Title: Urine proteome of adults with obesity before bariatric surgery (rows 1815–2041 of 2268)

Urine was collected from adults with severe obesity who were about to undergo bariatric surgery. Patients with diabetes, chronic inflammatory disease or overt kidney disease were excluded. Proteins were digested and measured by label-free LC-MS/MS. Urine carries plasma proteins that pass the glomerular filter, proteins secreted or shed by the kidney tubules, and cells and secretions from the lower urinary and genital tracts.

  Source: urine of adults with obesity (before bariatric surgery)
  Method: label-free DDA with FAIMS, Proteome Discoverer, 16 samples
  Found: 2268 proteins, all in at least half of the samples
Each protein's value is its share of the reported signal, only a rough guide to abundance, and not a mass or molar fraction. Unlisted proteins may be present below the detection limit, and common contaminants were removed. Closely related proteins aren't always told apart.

1815. CBR3 [O75828]: 2.9 ppm, detected in 8 of 16
1816. GYS1 [P13807]: 2.9 ppm, detected in 11 of 16
1817. TFG [Q92734]: 2.9 ppm, detected in 12 of 16
1818. C4BPA [P04003]: 2.8 ppm, detected in 12 of 16
1819. EIF3J [O75822]: 2.8 ppm, detected in 9 of 16
1820. IDS [P22304]: 2.8 ppm, detected in 13 of 16
1821. CHMP4C [Q96CF2]: 2.8 ppm, detected in 10 of 16
1822. NMT1 [P30419]: 2.8 ppm, detected in 10 of 16
1823. DHCR7 [Q9UBM7]: 2.8 ppm, detected in 10 of 16
1824. ARHGAP4 [P98171]: 2.8 ppm, detected in 14 of 16
1825. ERP29 [P30040]: 2.8 ppm, detected in 8 of 16
1826. PPP2R5A [Q15172]: 2.8 ppm, detected in 12 of 16
1827. HCLS1 [P14317]: 2.7 ppm, detected in 10 of 16
1828. CPNE8 [Q86YQ8]: 2.7 ppm
1829. EPDR1 [Q9UM22]: 2.7 ppm, detected in 9 of 16
1830. C1R [P00736]: 2.7 ppm, detected in 14 of 16
1831. SIRPB2 [Q5JXA9]: 2.7 ppm, detected in 9 of 16
1832. IMPA1 [P29218]: 2.7 ppm, detected in 10 of 16
1833. TMED7 [Q9Y3B3]: 2.7 ppm, detected in 9 of 16
1834. CPNE1 [Q99829]: 2.7 ppm, detected in 10 of 16
1835. SEC22B [O75396]: 2.7 ppm, detected in 11 of 16
1836. CPS1 [P31327]: 2.7 ppm, detected in 9 of 16
1837. LRPPRC [P42704]: 2.7 ppm, detected in 13 of 16
1838. RBBP4 [Q09028]: 2.6 ppm, detected in 11 of 16
1839. ANK1 [P16157]: 2.6 ppm, detected in 14 of 16
1840. CTSV [O60911]: 2.6 ppm, detected in 9 of 16
1841. SYK [P43405]: 2.6 ppm, detected in 11 of 16
1842. SNED1 [Q8TER0]: 2.6 ppm, detected in 14 of 16
1843. HSPE1 [P61604]: 2.6 ppm, detected in 8 of 16
1844. SAA4 [P35542]: 2.6 ppm, detected in 9 of 16
1845. SRSF1 [Q07955]: 2.6 ppm, detected in 10 of 16
1846. TMPO [P42167]: 2.6 ppm, detected in 9 of 16
1847. ACSL3 [O95573]: 2.6 ppm, detected in 10 of 16
1848. RPL9 [P32969]: 2.6 ppm, detected in 9 of 16
1849. IARS2 [Q9NSE4]: 2.6 ppm, detected in 12 of 16
1850. CYP4F22 [Q6NT55]: 2.5 ppm, detected in 8 of 16
1851. EPB42 [P16452]: 2.5 ppm, detected in 12 of 16
1852. PLD1 [Q13393]: 2.5 ppm, detected in 13 of 16
1853. SNX6 [Q9UNH7]: 2.5 ppm, detected in 10 of 16
1854. KLK11 [Q9UBX7]: 2.5 ppm, detected in 10 of 16
1855. UBE2L3 [P68036]: 2.5 ppm, detected in 8 of 16
1856. PSMC2 [P35998]: 2.5 ppm, detected in 10 of 16
1857. DYNC1LI1 [Q9Y6G9]: 2.5 ppm, detected in 10 of 16
1858. ALCAM [Q13740]: 2.5 ppm, detected in 8 of 16
1859. NBEAL2 [Q6ZNJ1]: 2.5 ppm, detected in 11 of 16
1860. MBTPS1 [Q14703]: 2.5 ppm, detected in 10 of 16
1861. NDUFS4 [O43181]: 2.4 ppm, detected in 11 of 16
1862. PROS1 [P07225]: 2.4 ppm, detected in 9 of 16
1863. ROCK2 [O75116]: 2.4 ppm, detected in 10 of 16
1864. LRRC47 [Q8N1G4]: 2.4 ppm, detected in 14 of 16
1865. MTCH2 [Q9Y6C9]: 2.4 ppm, detected in 11 of 16
1866. SRC [P12931]: 2.4 ppm, detected in 9 of 16
1867. RPS6KA3 [P51812]: 2.4 ppm, detected in 12 of 16
1868. EXOC2 [Q96KP1]: 2.4 ppm, detected in 14 of 16
1869. CDH17 [Q12864]: 2.4 ppm, detected in 12 of 16
1870. STX3 [Q13277]: 2.4 ppm, detected in 10 of 16
1871. KL [Q9UEF7]: 2.3 ppm, detected in 10 of 16
1872. EIF2S3 [P41091]: 2.3 ppm, detected in 10 of 16
1873. TAPBP [O15533]: 2.3 ppm, detected in 12 of 16
1874. EPHA2 [P29317]: 2.3 ppm, detected in 9 of 16
1875. GMPR2 [Q9P2T1]: 2.3 ppm, detected in 8 of 16
1876. RENBP [P51606]: 2.3 ppm, detected in 8 of 16
1877. SEMA5A [Q13591]: 2.3 ppm, detected in 9 of 16
1878. CD200 [P41217]: 2.3 ppm, detected in 13 of 16
1879. LPIN1 [Q14693]: 2.3 ppm, detected in 10 of 16
1880. WASF2 [Q9Y6W5]: 2.3 ppm, detected in 12 of 16
1881. SLC23A1 [Q9UHI7]: 2.3 ppm, detected in 9 of 16
1882. LMNB2 [Q03252]: 2.2 ppm, detected in 12 of 16
1883. APOM [O95445]: 2.2 ppm, detected in 14 of 16
1884. MSRA [Q9UJ68]: 2.2 ppm, detected in 13 of 16
1885. ADAMTSL2 [Q86TH1]: 2.2 ppm, detected in 8 of 16
1886. LYN [P07948]: 2.2 ppm, detected in 9 of 16
1887. FBLN2 [P98095]: 2.2 ppm, detected in 9 of 16
1888. DDTL [A6NHG4]: 2.2 ppm, detected in 10 of 16
1889. ILF2 [Q12905]: 2.2 ppm, detected in 10 of 16
1890. AP3B1 [O00203]: 2.2 ppm, detected in 10 of 16
1891. PMVK [Q15126]: 2.2 ppm, detected in 9 of 16
1892. VDAC3 [Q9Y277]: 2.2 ppm, detected in 8 of 16
1893. RAB3GAP2 [Q9H2M9]: 2.2 ppm, detected in 12 of 16
1894. DCTN4 [Q9UJW0]: 2.2 ppm, detected in 13 of 16
1895. RPS19 [P39019]: 2.2 ppm, detected in 10 of 16
1896. KLK6 [Q92876]: 2.1 ppm, detected in 8 of 16
1897. PSG1 [P11464]: 2.1 ppm, detected in 13 of 16
1898. UMPS [P11172]: 2.1 ppm, detected in 15 of 16
1899. HS6ST2 [Q96MM7]: 2.1 ppm, detected in 12 of 16
1900. DUSP14 [O95147]: 2.1 ppm, detected in 11 of 16
1901. PITPNA [Q00169]: 2.1 ppm, detected in 11 of 16
1902. SMPDL3A [Q92484]: 2.1 ppm, detected in 9 of 16
1903. MOCS2 [O96033]: 2.1 ppm, detected in 8 of 16
1904. ILF3 [Q12906]: 2.1 ppm, detected in 14 of 16
1905. LRRK2 [Q5S007]: 2.1 ppm, detected in 11 of 16
1906. DIPK2A [Q8NDZ4]: 2.1 ppm, detected in 9 of 16
1907. FCHO2 [Q0JRZ9]: 2.1 ppm, detected in 10 of 16
1908. SLC27A4 [Q6P1M0]: 2.1 ppm, detected in 11 of 16
1909. SH3GLB2 [Q9NR46]: 2.1 ppm, detected in 8 of 16
1910. PSMB3 [P49720]: 2.1 ppm, detected in 9 of 16
1911. GRN [P28799]: 2.1 ppm, detected in 13 of 16
1912. MYOF [Q9NZM1]: 2.1 ppm, detected in 14 of 16
1913. OGDH [Q02218]: 2.1 ppm, detected in 11 of 16
1914. STRAP [Q9Y3F4]: 2 ppm, detected in 12 of 16
1915. FSCN1 [Q16658]: 2 ppm, detected in 9 of 16
1916. SNAP23 [O00161]: 2 ppm, detected in 8 of 16
1917. LHPP [Q9H008]: 2 ppm, detected in 13 of 16
1918. ZMPSTE24 [O75844]: 2 ppm, detected in 14 of 16
1919. EIF3F [O00303]: 2 ppm, detected in 12 of 16
1920. MAGOHB [Q96A72]: 2 ppm, detected in 8 of 16
1921. STRN [O43815]: 2 ppm, detected in 8 of 16
1922. MAP2K3 [P46734]: 2 ppm, detected in 8 of 16
1923. NRBP1 [Q9UHY1]: 2 ppm, detected in 13 of 16
1924. SLC27A2 [O14975]: 2 ppm, detected in 11 of 16
1925. PRSS23 [O95084]: 2 ppm, detected in 9 of 16
1926. MIOS [Q9NXC5]: 1.9 ppm, detected in 8 of 16
1927. MUC16 [Q8WXI7]: 1.9 ppm, detected in 9 of 16
1928. CST4 [P01036]: 1.9 ppm, detected in 11 of 16
1929. ENSA [O43768]: 1.9 ppm, detected in 13 of 16
1930. TMED3 [Q9Y3Q3]: 1.9 ppm, detected in 10 of 16
1931. CASP4 [P49662]: 1.9 ppm, detected in 10 of 16
1932. RPL38 [P63173]: 1.9 ppm, detected in 10 of 16
1933. ART3 [Q13508]: 1.9 ppm, detected in 10 of 16
1934. ESYT1 [Q9BSJ8]: 1.9 ppm, detected in 11 of 16
1935. KPNA4 [O00629]: 1.9 ppm, detected in 12 of 16
1936. CUL3 [Q13618]: 1.9 ppm, detected in 10 of 16
1937. MACROH2A2 [Q9P0M6]: 1.9 ppm, detected in 10 of 16
1938. PURB [Q96QR8]: 1.9 ppm, detected in 13 of 16
1939. HLA-DRB1 [P01911]: 1.9 ppm, detected in 11 of 16
1940. PDGFRB [P09619]: 1.8 ppm
1941. GGACT [Q9BVM4]: 1.8 ppm, detected in 13 of 16
1942. HMCN2 [Q8NDA2]: 1.8 ppm, detected in 11 of 16
1943. TM9SF3 [Q9HD45]: 1.8 ppm, detected in 9 of 16
1944. NPLOC4 [Q8TAT6]: 1.8 ppm, detected in 13 of 16
1945. PDHA1 [P08559]: 1.8 ppm, detected in 12 of 16
1946. RMDN1 [Q96DB5]: 1.8 ppm, detected in 11 of 16
1947. NDUFA9 [Q16795]: 1.8 ppm, detected in 13 of 16
1948. GET3 [O43681]: 1.8 ppm, detected in 13 of 16
1949. PGM3 [O95394]: 1.8 ppm, detected in 11 of 16
1950. UBE2G1 [P62253]: 1.8 ppm, detected in 12 of 16
1951. CD40 [P25942]: 1.8 ppm, detected in 11 of 16
1952. CPN1 [P15169]: 1.8 ppm, detected in 10 of 16
1953. OMD [Q99983]: 1.8 ppm, detected in 9 of 16
1954. ALAD [P13716]: 1.8 ppm, detected in 8 of 16
1955. BZW2 [Q9Y6E2]: 1.8 ppm, detected in 13 of 16
1956. DIAPH2 [O60879]: 1.8 ppm, detected in 11 of 16
1957. ARL1 [P40616]: 1.8 ppm, detected in 8 of 16
1958. TPP2 [P29144]: 1.8 ppm, detected in 9 of 16
1959. RUVBL1 [Q9Y265]: 1.8 ppm, detected in 15 of 16
1960. ANGPTL1 [O95841]: 1.7 ppm, detected in 9 of 16
1961. SUB1 [P53999]: 1.7 ppm, detected in 8 of 16
1962. OSBP [P22059]: 1.7 ppm, detected in 13 of 16
1963. MVK [Q03426]: 1.7 ppm, detected in 9 of 16
1964. DHCR24 [Q15392]: 1.7 ppm, detected in 11 of 16
1965. NUCB2 [P80303]: 1.7 ppm, detected in 9 of 16
1966. MACF1 [Q9UPN3]: 1.7 ppm, detected in 11 of 16
1967. PRKAR1A [P10644]: 1.7 ppm, detected in 13 of 16
1968. RAB11FIP1 [Q6WKZ4]: 1.7 ppm, detected in 11 of 16
1969. IGKV1D-13 [A0A0B4J2D9]: 1.7 ppm, detected in 10 of 16
1970. LARS1 [Q9P2J5]: 1.7 ppm, detected in 13 of 16
1971. SEC23A [Q15436]: 1.7 ppm, detected in 11 of 16
1972. GSDMA [Q96QA5]: 1.7 ppm, detected in 10 of 16
1973. IL16 [Q14005]: 1.7 ppm, detected in 10 of 16
1974. SAR1A [Q9NR31]: 1.7 ppm, detected in 8 of 16
1975. CA12 [O43570]: 1.7 ppm, detected in 9 of 16
1976. TREH [O43280]: 1.6 ppm, detected in 10 of 16
1977. HEBP1 [Q9NRV9]: 1.6 ppm, detected in 13 of 16
1978. FKBP3 [Q00688]: 1.6 ppm, detected in 13 of 16
1979. VSIG10L [Q86VR7]: 1.6 ppm, detected in 8 of 16
1980. KIF21A [Q7Z4S6]: 1.6 ppm, detected in 13 of 16
1981. FKBP1A [P62942]: 1.6 ppm, detected in 10 of 16
1982. C1QC [P02747]: 1.6 ppm, detected in 8 of 16
1983. MLEC [Q14165]: 1.6 ppm, detected in 12 of 16
1984. EFTUD2 [Q15029]: 1.6 ppm, detected in 10 of 16
1985. FARSA [Q9Y285]: 1.6 ppm, detected in 10 of 16
1986. CZIB [Q9NWV4]: 1.6 ppm, detected in 11 of 16
1987. PICALM [Q13492]: 1.6 ppm, detected in 8 of 16
1988. PDZK1IP1 [Q13113]: 1.6 ppm, detected in 10 of 16
1989. CAD [P27708]: 1.6 ppm, detected in 8 of 16
1990. MCTS1 [Q9ULC4]: 1.6 ppm, detected in 13 of 16
1991. ALOX5 [P09917]: 1.6 ppm, detected in 9 of 16
1992. RHOB [P62745]: 1.6 ppm, detected in 8 of 16
1993. STK4 [Q13043]: 1.6 ppm, detected in 12 of 16
1994. MESD [Q14696]: 1.6 ppm, detected in 12 of 16
1995. DCHS1 [Q96JQ0]: 1.5 ppm, detected in 14 of 16
1996. LAD1 [O00515]: 1.5 ppm, detected in 9 of 16
1997. IGHV3-11 [P01762]: 1.5 ppm, detected in 10 of 16
1998. SNX9 [Q9Y5X1]: 1.5 ppm, detected in 8 of 16
1999. SLC2A1 [P11166]: 1.5 ppm, detected in 11 of 16
2000. PAICS [P22234]: 1.5 ppm, detected in 10 of 16
2001. ARRB1 [P49407]: 1.5 ppm, detected in 11 of 16
2002. ENPP2 [Q13822]: 1.5 ppm, detected in 12 of 16
2003. RUVBL2 [Q9Y230]: 1.5 ppm, detected in 8 of 16
2004. PPP1R13L [Q8WUF5]: 1.5 ppm, detected in 8 of 16
2005. SRSF7 [Q16629]: 1.5 ppm, detected in 9 of 16
2006. IDH3G [P51553]: 1.5 ppm, detected in 14 of 16
2007. PADI2 [Q9Y2J8]: 1.5 ppm, detected in 9 of 16
2008. PDCD6 [O75340]: 1.4 ppm, detected in 10 of 16
2009. RPL18A [Q02543]: 1.4 ppm, detected in 8 of 16
2010. DIP2B [Q9P265]: 1.4 ppm, detected in 13 of 16
2011. IFI30 [P13284]: 1.4 ppm, detected in 11 of 16
2012. CYBC1 [Q9BQA9]: 1.4 ppm, detected in 11 of 16
2013. NOMO2 [Q5JPE7]: 1.4 ppm, detected in 10 of 16
2014. PALS1 [Q8N3R9]: 1.4 ppm, detected in 12 of 16
2015. KLC1 [Q07866]: 1.4 ppm, detected in 12 of 16
2016. EBP [Q15125]: 1.4 ppm, detected in 12 of 16
2017. HPN [P05981]: 1.4 ppm, detected in 14 of 16
2018. RNASE4 [P34096]: 1.4 ppm, detected in 11 of 16
2019. UPF1 [Q92900]: 1.4 ppm, detected in 13 of 16
2020. AP2A2 [O94973]: 1.4 ppm, detected in 14 of 16
2021. SLC15A2 [Q16348]: 1.4 ppm, detected in 12 of 16
2022. ARL6IP5 [O75915]: 1.4 ppm, detected in 14 of 16
2023. CROT [Q9UKG9]: 1.4 ppm, detected in 8 of 16
2024. ADH1B [P00325]: 1.4 ppm, detected in 13 of 16
2025. RPS10 [P46783]: 1.4 ppm, detected in 10 of 16
2026. MAPK13 [O15264]: 1.4 ppm, detected in 12 of 16
2027. CYP4F3 [Q08477]: 1.3 ppm, detected in 13 of 16
2028. UBE2O [Q9C0C9]: 1.3 ppm, detected in 10 of 16
2029. PLXNB2 [O15031]: 1.3 ppm, detected in 12 of 16
2030. PCCB [P05166]: 1.3 ppm, detected in 13 of 16
2031. GMFB [P60983]: 1.3 ppm, detected in 11 of 16
2032. SERPINA10 [Q9UK55]: 1.3 ppm, detected in 12 of 16
2033. BCAT2 [O15382]: 1.3 ppm, detected in 11 of 16
2034. EIF4A3 [P38919]: 1.3 ppm, detected in 9 of 16
2035. CPXM2 [Q8N436]: 1.3 ppm, detected in 10 of 16
2036. EIF3M [Q7L2H7]: 1.3 ppm, detected in 14 of 16
2037. MGAT1 [P26572]: 1.3 ppm, detected in 14 of 16
2038. RAB4A [P20338]: 1.3 ppm, detected in 12 of 16
2039. OXCT1 [P55809]: 1.3 ppm, detected in 9 of 16
2040. TM9SF2 [Q99805]: 1.3 ppm, detected in 12 of 16
2041. ARHGAP45 [Q92619]: 1.3 ppm, detected in 10 of 16